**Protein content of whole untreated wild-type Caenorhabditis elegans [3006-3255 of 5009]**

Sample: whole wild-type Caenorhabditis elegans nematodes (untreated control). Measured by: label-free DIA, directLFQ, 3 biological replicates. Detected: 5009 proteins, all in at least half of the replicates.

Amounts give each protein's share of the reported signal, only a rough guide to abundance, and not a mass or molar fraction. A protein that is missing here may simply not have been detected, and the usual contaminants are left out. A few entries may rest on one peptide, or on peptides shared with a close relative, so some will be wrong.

PRL-1 [G5EG43]: 11 ppm; sth-1 (Novel protein) [G5ECQ4]: 11 ppm; CELE_Y49E10.18 (Fungal lipase-type domain-containing protein) [Q9XTU3]: 11 ppm; fgt-1 (Facilitated glucose transporter protein 1) [O44827]: 10 ppm; CELE_T14B4.1 (tRNA/rRNA methyltransferase SpoU type domain-containing protein) [Q22484]: 10 ppm; arf-1.1 (ADP-ribosylation factor 1-like 1) [Q94231]: 10 ppm; CELE_F49C12.15 (Serine/arginine repetitive matrix protein 2-like) [G5EEX7]: 10 ppm; mog-1 (Probable pre-mRNA-splicing factor ATP-dependent RNA helicase mog-1) [P34498]: 10 ppm; y62h9a.3 (Candidate secreted effector protein) [Q9XWT5]: 10 ppm; trpp-9 (Trafficking protein particle complex subunit 9) [Q93330]: 10 ppm; B0222.5 (BPTI/Kunitz inhibitor domain-containing protein) [Q17457]: 10 ppm; CELE_F07A11.5 (Ribokinase) [Q19133]: 10 ppm; K07E1.1 (Probable inactive acireductone dioxygenase 2) [Q09407]: 10 ppm; C37H5.13 (Acyl-coenzyme A thioesterase 8) [Q95Q68]: 10 ppm; fitm-2 (Acyl-coenzyme A diphosphatase FITM2) [Q5CZ37]: 10 ppm; fmo-3 (Flavin-containing monooxygenase) [G5ECJ8]: 10 ppm; swsn-3 (HMG box domain-containing protein) [Q9BL39]: 10 ppm; aakg-2 (CBS domain-containing protein) [O02168]: 10 ppm; fipp-1 (Pre-mRNA polyadenylation factor Fip1 domain-containing protein) [A0A164D3G3]: 10 ppm; C30F12.2 (ATPase N2B) [Q95YE1]: 10 ppm; hrpl-1 (RRM domain-containing protein) [Q95QR5]: 10 ppm; C26B2.7 (Cytochrome c oxidase assembly protein COX20, mitochondrial) [Q18196]: 10 ppm; dcaf-1 (DDB1- and CUL4-associated factor homolog 1) [Q21106]: 10 ppm; panl-3 (PAN2-PAN3 deadenylation complex subunit PAN3) [P34653]: 10 ppm; hda-10 (Histone deacetylase domain-containing protein) [Q9U266]: 10 ppm; mpc-1 (Probable mitochondrial pyruvate carrier 1) [Q21828]: 10 ppm; ZK1307.4 (Uncharacterized protein ZK1307.4) [Q09362]: 10 ppm; T05G5.5 (Uncharacterized protein T05G5.5) [P34558]: 10 ppm; san-1 (BUB1 N-terminal domain-containing protein) [O02053]: 10 ppm; gip-1 (Gamma tubulin complex component protein N-terminal domain-containing protein) [Q8ITY3]: 10 ppm.
unc-82 (Protein kinase domain-containing protein) [H2KYA5]: 10 ppm; CELE_Y48G8AL.13 (TLC domain-containing protein) [Q9BL09]: 10 ppm; CELE_W02A11.1 (tRNA (adenine(58)-N(1))-methyltransferase catalytic subunit TRMT61A) [G5EGR8]: 10 ppm; C05D12.3 (EGF-like domain-containing protein) [Q6A4V9]: 10 ppm; sfxn-2 (Sidoreflexin) [Q09972]: 10 ppm; CELE_F15B9.10 (TPM domain-containing protein) [A5Z2T9]: 10 ppm; nsun-4 (5-cytosine rRNA methyltransferase nsun-4) [Q95XR2]: 10 ppm; Y48A6B.9 (Enoyl-[acyl-carrier-protein] reductase, mitochondrial) [Q9XXC8]: 10 ppm; clpp-1 (ATP-dependent Clp protease proteolytic subunit 1, mitochondrial) [Q27539]: 10 ppm; CELE_Y6B3B.9 (C2H2-type domain-containing protein) [Q9U1T1]: 10 ppm; cdc-48.3 (ATPase family protein 2 homolog) [Q21222]: 10 ppm; C27F2.10 (PCI domain-containing protein 2 homolog) [Q95QU0]: 10 ppm; CELE_ZC449.5 (Proteoglycan 4) [Q23330]: 10 ppm; icpp-55 (Aminopeptidase P N-terminal domain-containing protein) [O61710]: 10 ppm; mvb-12 (Multivesicular body subunit 12A) [Q17687]: 10 ppm; rad-50 (DNA repair protein rad-50) [O44199]: 10 ppm; pho-1 (Intestinal acid phosphatase) [Q19076]: 10 ppm; tut-2 (Cytoplasmic tRNA 2-thiolation protein 2) [Q19906]: 10 ppm; CELE_Y69H2.7 (ATP-dependent DNA helicase) [K8F7X9]: 10 ppm; prp-39 (Pre-mRNA-processing factor 39) [Q22961]: 9.9 ppm; C48B4.10 (Uncharacterized protein C48B4.10) [P34364]: 9.9 ppm; B0464.6 (Uncharacterized protein B0464.6) [Q03564]: 9.9 ppm; spr-2 (Suppressor of presenilin-2) [Q18240]: 9.9 ppm; ego-2 (BRO1 domain-containing protein) [H8ESG1]: 9.9 ppm; CELE_H20J04.9 (Methyltransferase domain-containing protein) [Q4W5T6]: 9.9 ppm; cuc-1 (Copper transport protein ATOX1) [G5EE41]: 9.9 ppm; toca-1 (Transducer of Cdc42-dependent actin assembly protein 1 homolog) [Q19253]: 9.9 ppm; mrpl-32 (Large ribosomal subunit protein bL32m) [Q04907]: 9.9 ppm; lin-23 (F-box/WD repeat-containing protein lin-23) [Q09990]: 9.9 ppm; CELE_K07F5.15 (Leydig cell tumor 10 kDa protein homolog) [I7J4C6]: 9.9 ppm.
cbp-1 (Protein cbp-1) [P34545]: 9.9 ppm, found in 2 of 3; C49A9.6 (MATH (Meprin-associated Traf homology) domain containing) [O44150]: 9.8 ppm; CELE_Y48E1C.4 (SnoaL-like domain-containing protein) [Q8I0Z3]: 9.8 ppm; CELE_F09E5.7 (PI31_Prot_N domain-containing protein) [Q19257]: 9.8 ppm; syp-4 (Synaptonemal complex protein 4) [Q9N5K3]: 9.8 ppm; coa-1 (Cytochrome Oxidase Assembly subunits) [D6RYE0]: 9.8 ppm; dph-1 (2-(3-amino-3-carboxypropyl)histidine synthase subunit 1) [P49958]: 9.8 ppm; mrpl-12 (Mitochondrial Ribosomal Protein, Large) [O18180]: 9.8 ppm; gstk-2 (Glutathione s-transferase kappa 2) [Q18973]: 9.7 ppm; mel-11 (cGMP-dependent protein kinase interacting domain-containing protein) [G5ECD7]: 9.7 ppm; pgp-9 (p-GlycoProtein related) [G5EG58]: 9.7 ppm; pch-2 (Putative pachytene checkpoint protein 2) [Q09535]: 9.7 ppm; tag-175 (Transmembrane protein 41 homolog) [O62126]: 9.7 ppm; cyk-3 (Ubiquitin carboxyl-terminal hydrolase cyk-3) [Q8WT44]: 9.7 ppm; CELE_Y38F2AR.3 (Complex I assembly factor TIMMDC1, mitochondrial) [I2HAE1]: 9.7 ppm; CELE_T23G7.3 (G-patch domain-containing protein) [Q22705]: 9.7 ppm; chs-1 (Chitin synthase chs-1) [G5ECD6]: 9.7 ppm; CELE_T03F7.7 (CRAL-TRIO domain-containing protein) [Q8I4G3]: 9.6 ppm; atp-4 (ATP synthase-coupling factor 6, mitochondrial) [O16517]: 9.6 ppm; ZC434.4 (Ribosomal RNA-processing protein 7 homolog) [Q23314]: 9.6 ppm; CELE_D1054.3 (SGS domain-containing protein) [Q18949]: 9.6 ppm; nbet-1 (BET1 homolog) [G5EEU1]: 9.6 ppm; pezo-1 (Piezo-type mechanosensitive ion channel component 1) [A0A061ACU2]: 9.5 ppm; col-8 (Cuticle collagen 8) [P18833]: 9.5 ppm; CELE_F35C11.2 (Tyrosine-protein phosphatase domain-containing protein) [Q20019]: 9.5 ppm, found in 2 of 3; CELE_F01F1.2 (COX assembly mitochondrial protein) [Q19093]: 9.5 ppm; CELE_T22F3.2 (Ubiquitin carboxyl-terminal hydrolase 36) [H2L010]: 9.5 ppm; CELE_F20G2.1 (DeHydrogenases, Short chain) [Q93544]: 9.5 ppm; C31H5.6 (BAAT/acyl-CoA thioester hydrolase protein) [B3WFZ3]: 9.5 ppm; cwc-15 (Spliceosome-associated protein CWC15 homolog) [O45766]: 9.5 ppm.
top-3b (DNA topoisomerase) [H1UBJ9]: 9.5 ppm; rad-51 (DNA repair protein RAD51 homolog) [Q95Q25]: 9.4 ppm; tdrd-3 (Survival of motor neuron-related-splicing factor 30) [Q965Q9]: 9.4 ppm; C46F11.4 (RNA helicase) [Q93382]: 9.4 ppm; orai-1 (Protein orai) [Q09232]: 9.4 ppm; ptpn-22 (Protein-tyrosine-phosphatase) [Q95Y26]: 9.4 ppm; kdp-1 (KASH (Klarsicht/ANC-1/Syne Homology) Domain Protein) [Q95PZ1]: 9.4 ppm, found in 2 of 3; CELE_T28C6.7 (Kinesin motor domain-containing protein) [X5M5W2]: 9.4 ppm; rnp-6 (Poly(U)-binding-splicing factor rnp-6) [Q9N3S4]: 9.4 ppm; CELE_W03D8.9 (Membrane transporter protein) [O45006]: 9.4 ppm; CELE_Y48C3A.20 (tRNA pseudouridine(55) synthase) [Q9U287]: 9.3 ppm; sup-17 (Disintegrin and metalloproteinase domain-containing protein 10 homolog) [G5EFD9]: 9.3 ppm; glrx-5 (Glutaredoxin-related protein 5, mitochondrial) [Q9XTU9]: 9.3 ppm; CELE_H27A22.1 (Glutaminyl-peptide cyclotransferase) [G5EBT9]: 9.3 ppm; usp-39 (Ubiquitin carboxyl-terminal hydrolase 39) [O44787]: 9.3 ppm; sap-49 (Splicing factor 3B subunit 4) [Q09442]: 9.3 ppm; ugt-17 (glucuronosyltransferase) [A5JYT6]: 9.3 ppm; gst-4 (Glutathione S-transferase 4) [Q21355]: 9.3 ppm; acox-1.3/acox-1.1 (Acyl-coenzyme A oxidase acox-1.3) [O62138]: 9.3 ppm; tre-3 (Trehalase) [F5GUD3]: 9.3 ppm; ubc-9 (SUMO-conjugating enzyme UBC9) [Q95017]: 9.2 ppm; CELE_T03D8.6 (Gamma-glutamyltranspeptidase 1) [B5BM47]: 9.2 ppm; CELE_R148.5 (PID domain-containing protein) [H2KZA6]: 9.2 ppm; CELE_F54D11.4 (DEK_C domain-containing protein) [A0A486WXG9]: 9.2 ppm; CELE_T28H10.2 (ShKT domain-containing protein) [Q22857]: 9.2 ppm; pssy-2 (Phosphatidylserine synthase) [O18143]: 9.2 ppm; mak-2 (MAP kinase-activated protein kinase mak-2) [Q965G5]: 9.2 ppm; CELE_F07F6.8 (Apolipoprotein L3-like) [Q8WQF7]: 9.2 ppm; nspg-14 (DUF19 domain-containing protein) [Q95Y29]: 9.2 ppm; ckb-4 (Choline/ethanolamine kinase) [Q9GZF3]: 9.2 ppm.
endu-1 (Endoribonuclease endu-1) [Q21109]: 9.2 ppm; CELE_Y54G9A.9 (HIG1 domain-containing protein) [Q8I4C6]: 9.2 ppm, found in 2 of 3; pqn-24 (Prion-like-(Q/N-rich)-domain-bearing protein) [O01876]: 9.2 ppm; pfkb-1.2 (6-phosphofructo-2-kinase/fructose-2,6-bisphosphatase) [Q21122]: 9.2 ppm; hpl-2 (Chromobox protein homolog hpl-2) [G5EDE2]: 9.1 ppm; leo-1 (RNA polymerase-associated protein LEO1) [Q17431]: 9.1 ppm; hbs-1 (Tr-type G domain-containing protein) [P90922]: 9.1 ppm; CELE_Y48B6A.13 (Diphosphomevalonate decarboxylase) [Q9U294]: 9.1 ppm; tads-1 (Replication termination factor 2) [O02209]: 9.1 ppm; CELE_Y48G9A.11 (C2H2-type domain-containing protein) [Q9N3M8]: 9.1 ppm; tsg-101 (Tumor susceptibility gene 101 protein) [O76258]: 9.1 ppm; CELE_T08B1.1 (Major facilitator superfamily (MFS) profile domain-containing protein) [A0A0K3AVV4]: 9.1 ppm; unc-98 (Zinc finger protein unc-98) [Q19203]: 9.1 ppm; C27A7.5 (asparaginase) [Q9U3P0]: 9.1 ppm; paxt-1 (Partner of xrn-2 protein 1) [Q21738]: 9.1 ppm; pars-2 (Probable proline--tRNA ligase, mitochondrial) [O45869]: 9.1 ppm; gcy-28 (Receptor-type guanylate cyclase gcy-28) [Q86GV3]: 9 ppm; CELE_Y77E11A.7 (Dynein heavy chain 1, axonemal) [U4PEX3]: 9 ppm; CELE_T09B4.2 (Torsin-1B) [O02163]: 9 ppm; klp-19 (Kinesin-like protein klp-19) [O45935]: 9 ppm; F22B5.10 (Calcium load-activated calcium channel homolog) [Q19714]: 9 ppm; F35C8.5 (Cholesterol 25-hydroxylase-like protein) [Q20027]: 9 ppm; ced-2 (Cell death abnormality protein 2) [Q9NHC3]: 8.9 ppm; phip-1 (Sex-regulated protein janus-B) [P90861]: 8.9 ppm; CELE_Y54G11A.1 (PKD_channel domain-containing protein) [Q9XVZ7]: 8.9 ppm; B0454.5 (Uncharacterized protein) [O17168]: 8.9 ppm; rep-1 (Rab proteins geranylgeranyltransferase component A 1) [Q9BKQ5]: 8.9 ppm; dpl-1 (Transcription factor dpl-1) [Q22703]: 8.9 ppm; CELE_E04F6.4 (PLD phosphodiesterase domain-containing protein) [Q19056]: 8.9 ppm; tmem-189 (Lipid desaturase domain-containing protein) [Q9XW52]: 8.9 ppm.
dpf-2 (Dipeptidyl peptidase family member 2) [Q18253]: 8.9 ppm; CELE_ZK899.2 (Acyltransferase 3 domain-containing protein) [Q23660]: 8.9 ppm; CELE_F32D8.4 (PIH1 N-terminal domain-containing protein) [Q19965]: 8.8 ppm; slmp-1 (FHA domain-containing protein) [U4PEB6]: 8.8 ppm; CELE_ZC477.2 (Serine/threonine specific protein phosphatases domain-containing protein) [Q23345]: 8.8 ppm; daf-18 (Phosphatidylinositol 3,4,5-trisphosphate 3-phosphatase and dual-specificity protein phosphatase daf-18) [G5EE01]: 8.8 ppm; zig-1 (Zwei Ig domain protein zig-1) [G5EGI7]: 8.8 ppm; ugt-48 (Putative UDP-glucuronosyltransferase ugt-48) [Q18081]: 8.8 ppm; CELE_F52A8.1 (Uncharacterized protein) [Q20637]: 8.8 ppm; Y45F10C.4 (UPF0375 protein Y45F10C.4) [O45944]: 8.8 ppm; CELE_Y71H2B.5 (Aminotran_5 domain-containing protein) [Q9N4F1]: 8.8 ppm; wrt-1 (Warthog protein 1) [Q94128]: 8.8 ppm, found in 2 of 3; tbb-6 (Tubulin beta chain) [G5EF01]: 8.8 ppm; mig-2 (Rac-like GTPase) [G5EBV3]: 8.8 ppm; abhd-3.1 (AB hydrolase-1 domain-containing protein) [Q9U1Z6]: 8.8 ppm; CELE_F25B4.4 (Elongator complex protein 6) [Q22963]: 8.8 ppm; faah-5 (Amidase domain-containing protein) [Q9U243]: 8.8 ppm; CELE_R03G8.6 (Aminopeptidase) [Q9XVV9]: 8.8 ppm; nra-1 (Nicotinic receptor-associated protein 1) [Q9XUB9]: 8.8 ppm; pif-1 (ATP-dependent DNA helicase PIF1) [G5EFV7]: 8.7 ppm; acl-9 (Phospholipid/glycerol acyltransferase domain-containing protein) [Q23087]: 8.7 ppm; C17F4.7 (MD-2-related lipid-recognition domain-containing protein) [Q9BKP8]: 8.7 ppm; htp-3 (HORMA domain-containing protein) [O01820]: 8.7 ppm; grd-5 (Ground-like domain-containing protein) [O16462]: 8.7 ppm; famk-1 (Extracellular serine/threonine protein kinase CeFam20) [Q9XTW2]: 8.7 ppm; CELE_T24G10.2 (DM2 domain-containing protein) [Q22749]: 8.7 ppm; pes-7 (Calponin-homology (CH) domain-containing protein) [O17772]: 8.7 ppm; hpo-12 (Mitochondrial thiamine pyrophosphate carrier) [A3QMB9]: 8.7 ppm; cnt-1 (Arf-GAP with ANK repeat and PH domain-containing protein cnt-1) [Q9XXH8]: 8.7 ppm; ccm-3 (Programmed cell death protein 10 homolog) [Q17958]: 8.7 ppm.
CELE_F56C9.6 (ZM domain-containing protein) [H2KY89]: 8.7 ppm; C47E12.2 (ADP/ATP translocase) [Q18683]: 8.7 ppm; rga-3 (Rho-GAP domain-containing protein) [O01585]: 8.7 ppm; CELE_F20D6.5 (CHK kinase-like domain-containing protein) [Q19647]: 8.6 ppm; syx-5 (Putative syntaxin-5) [Q20797]: 8.6 ppm; C27B7.9 (INSulin related) [Q7YTR9]: 8.6 ppm; vha-4 (V-type proton ATPase 21 kDa proteolipid subunit c'') [G5EDB8]: 8.6 ppm; nas-38 (Zinc metalloproteinase nas-38) [Q20942]: 8.6 ppm; unc-37 (Transcription factor unc-37) [O02482]: 8.6 ppm; snap-29 (Soluble NSF attachment protein 29) [P83351]: 8.6 ppm; T09A5.5 (Uncharacterized protein T09A5.5) [P45965]: 8.6 ppm; zyg-8 (Serine/threonine-protein kinase zyg-8) [Q95QC4]: 8.6 ppm; kvs-5 (BTB domain-containing protein) [U4PLR3]: 8.6 ppm; eif-2d (SUI1 domain-containing protein) [Q18186]: 8.6 ppm; Y47D3A.21 (Density-regulated protein homolog) [Q9NAH4]: 8.6 ppm; CELE_T05B4.12 (ShKT domain-containing protein) [O16421]: 8.6 ppm; CELE_F13H8.3 (Inosine/uridine-preferring nucleoside hydrolase domain-containing protein) [Q19431]: 8.6 ppm; unc-33 (Protein unc-33) [Q01630]: 8.6 ppm; C17H12.8 (CUB-like domain-containing protein) [O45078]: 8.5 ppm; C06E1.9 (Uncharacterized protein C06E1.9) [P34304]: 8.5 ppm; pnk-4 (4'-phosphopantetheine phosphatase) [Q18580]: 8.5 ppm; nse-4 (Non-structural maintenance of chromosomes element 4) [Q9XTV3]: 8.5 ppm; fut-3 (Alpha-(1,3)-fucosyltransferase fut-3) [G5EFP5]: 8.5 ppm; erl-1 (Erlin) [A3QMC6]: 8.5 ppm; hmg-4 (FACT complex subunit SSRP1-A) [P41848]: 8.5 ppm; CELE_T25B2.2 (Uncharacterized protein) [H2KZ74]: 8.5 ppm; mrps-10 (Small ribosomal subunit protein uS10m) [Q9XWV5]: 8.5 ppm; zig-7 (Zwei Ig domain protein zig-7) [O44730]: 8.5 ppm; psd-1 (Phosphatidylserine decarboxylase proenzyme, mitochondrial) [Q10949]: 8.5 ppm; haf-2 (ABC-type antigen peptide transporter) [O02086]: 8.5 ppm.
bca-2 (Carbonic anhydrase) [D3NQA9]: 8.5 ppm; math-23 (MATH domain-containing protein) [O17191]: 8.4 ppm; pfd-3 (Probable prefoldin subunit 3) [O18054]: 8.4 ppm; E02H1.6 (Adenylate kinase isoenzyme 6 homolog) [Q09527]: 8.4 ppm; ugt-45 (glucuronosyltransferase) [Q965X5]: 8.4 ppm; ttr-59 (Transthyretin-like family protein) [H2KYJ2]: 8.4 ppm; F58H1.3 (Enolase-phosphatase E1) [Q21012]: 8.4 ppm; sfxn-5 (Sideroflexin-5) [Q5FC79]: 8.4 ppm; CELE_T19D12.2 (VWFA domain-containing protein) [H2L077]: 8.4 ppm; swan-1 (WD_REPEATS_REGION domain-containing protein) [Q93758]: 8.4 ppm; ttr-42 (Transthyretin-like family protein) [A2V8C3]: 8.4 ppm; F09G8.7 (Uncharacterized protein F09G8.7) [P34392]: 8.4 ppm, found in 2 of 3; atgp-2 (Glycosyl hydrolase family 13 catalytic domain-containing protein) [O45298]: 8.4 ppm; hcp-2 (HoloCentric chromosome binding Protein) [Q22257]: 8.4 ppm; scc-2 (Nipped-B-like protein scc-2) [Q95XZ5]: 8.3 ppm; CELE_Y18H1A.4 (Histidine phosphatase family protein) [Q9BL94]: 8.3 ppm; vti-1 (t-SNARE coiled-coil homology domain-containing protein) [O18230]: 8.3 ppm; CELE_T23B3.2 (Plasma membrane proteolipid 3) [P91491]: 8.3 ppm; CELE_M01B12.4 (Ensconsin) [H2KZB7]: 8.3 ppm; CELE_T22B3.3 (Major sperm protein) [Q22660]: 8.3 ppm; mrps-12 (Small ribosomal subunit protein uS12m) [Q9XTY5]: 8.3 ppm; cyn-16 (Spliceosome-associated protein CWC27 homolog) [Q9XXI7]: 8.2 ppm; C15F1.1 (ShKT domain-containing protein) [A0A2C9C2Z6]: 8.2 ppm; CELE_R04F11.3 (DNA polymerase delta subunit 3) [Q21730]: 8.1 ppm; cacn-1 (Splicing factor Cactin) [G5EG14]: 8.1 ppm; clec-88 (C-type lectin domain-containing protein 88) [Q86NG3]: 8.1 ppm; fask-1 (RAP domain-containing protein) [Q17532]: 8.1 ppm; rab-33 (Ras-related protein Rab-33) [Q20365]: 8.1 ppm; fbxc-50 (F-box domain-containing protein) [O16541]: 8.1 ppm; skr-1 (Skp1-related protein) [G5ECU1]: 8.1 ppm.
crls-1 (Cardiolipin synthase (CMP-forming)) [O01916]: 8.1 ppm; mage-1 (MAGE domain-containing protein) [O01549]: 8.1 ppm; CELE_Y82E9BR.14 (Glycolipid transfer protein domain-containing protein) [Q9BKS2]: 8.1 ppm; manf-1 (Mesencephalic astrocyte-derived neurotrophic factor homolog) [Q9N3B0]: 8 ppm; sin-3 (Paired amphipathic helix protein sin-3) [A5JYW9]: 8 ppm; sqv-5 (Chondroitin sulfate synthase sqv-5) [Q7Z1Z1]: 8 ppm; CELE_Y59A8B.8 (Gamma-soluble NSF attachment protein) [Q9NEQ8]: 8 ppm; ints-11 (Integrator complex subunit 11) [Q9U3K2]: 8 ppm; C52G5.2 (THAP4-like heme-binding beta-barrel domain-containing protein) [Q18793]: 8 ppm; daf-25 (Dauer abnormal formation protein 25) [Q9N3Q8]: 8 ppm.